Title: SHexCer 18:1;O2/23:0;O

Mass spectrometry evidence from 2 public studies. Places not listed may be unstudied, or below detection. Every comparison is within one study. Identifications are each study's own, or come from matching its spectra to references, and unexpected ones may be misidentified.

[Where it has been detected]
• superior frontal grey matter (Homo sapiens) | 1 study
• superior frontal white matter (Homo sapiens) | 1 study
• superior parietal grey matter (Homo sapiens) | 1 study
• superior parietal white matter (Homo sapiens) | 1 study
• hippocampus (Homo sapiens) | 1 study